RPL32 Large ribosomal subunit protein eL32 in Sus scrofa

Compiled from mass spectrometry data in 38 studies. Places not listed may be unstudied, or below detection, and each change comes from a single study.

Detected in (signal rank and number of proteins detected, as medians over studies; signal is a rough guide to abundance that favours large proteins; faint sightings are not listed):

• WSL cells — #130 of 3300 (2 studies, 120 to 140)
• muscle satellite cells — #150 of 2700 (1 study)
• pituitary gland — #240 of 6400 (1 study)
• monocyte-derived macrophages — #42 of 170 (1 study)
• pancreas — #300 of 6500 (2 studies, 100 to 500)
• monocyte-derived macrophages (Sus scrofa with Suid alphaherpesvirus 1) — #55 of 200 (1 study)
• proximal colon — #260 of 3500 (1 study)
• ileum — #270 of 3300 (1 study)
• pancreatic ductal organoids — #470 of 8300 (1 study)
• cecum — #330 of 3500 (1 study)
• articular cartilage — #130 of 520 (1 study)
• duodenum — #330 of 3500 (1 study)
• monocyte-derived macrophages (Sus scrofa with African swine fever virus) — #96 of 270 (1 study)
• jejunum — #400 of 3500 (1 study)
• stomach fundus — #400 of 2400 (1 study)
• lung — #650 of 6100 (1 study)
• stomach pylorus — #520 of 3000 (1 study)
• peripheral blood mononuclear cells — #500 of 2800 (1 study)
• left ventricle — #680 of 5000 (1 study)
• right ventricle — #720 of 5000 (1 study)
• liver — #660 of 3700 (2 studies, 450 to 870)
• IPEC-J2 cells (Sus scrofa with Salmonella enterica) — #490 of 2100 (1 study)
• skeletal muscle (upper arm) — #430 of 1600 (1 study)
• skeletal muscle (thigh) — #460 of 1700 (1 study)
• left atrium — #840 of 5200 (1 study)
• right atrium — #880 of 5200 (1 study)
• jejunum (Sus scrofa domesticus with Porcine epidemic diarrhea virus) — #440 of 1300 (1 study)
• IPEC-J2 cells — #570 of 2000 (1 study)
• longissimus dorsi muscle — #920 of 5100 (1 study)
• maxillary alveolar bone — #270 of 430 (1 study)
• WSL-R cells — #270 of 390 (1 study)
• skeletal muscle — #630 of 2100 (3 studies, 490 to 690)
• airway leukocytes — #710 of 2400 (1 study)
• jejunum — #550 of 1300 (1 study)
• distal colon — #860 of 3200 (1 study)
• lung — #810 of 2800 (2 studies, 170 to 1400)
• liver — #610 of 1500 (1 study)
• glomerulus — #580 of 1400 (1 study)
• heart — #660 of 1700 (1 study)
• breast — #790 of 2200 (1 study)
• triceps brachii muscle — #630 of 950 (1 study)
• artery — #1100 of 2100 (1 study)
• adenohypophysis — #1300 of 2600 (1 study)
• anterior pituitary cells — #2100 of 6400 (1 study)
• granulosa cells — #1600 of 3700 (2 studies, 1500 to 1800)
• cerebral cortex — #2200 of 4600 (1 study)
• kidney — #2000 of 3300 (1 study)
• lung lower lobe — #2000 of 3200 (1 study)
• lung upper lobe — #2000 of 2900 (1 study)
• heart left ventricle — #2300 of 3500 (1 study)
• caudate nucleus — #2800 of 5100 (1 study)
• endometrium — #3200 of 5100 (1 study)

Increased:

• liver microsomes of Göttingen minipigs; postnatal day 7 vs adult: 1.5× (n=4)
• liver microsomes of Göttingen minipigs; postnatal day 3 vs adult: 1.7× (n=4)
• liver microsomes of Göttingen minipigs; gestational day 108 vs adult: 1.7× (n=4)

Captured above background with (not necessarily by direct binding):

• anti-GFP pull-downs from porcine WSL cells; pI73R-GFP pull-down vs GFP alone, non-infected cells: quantified only in pI73R-GFP (n=3)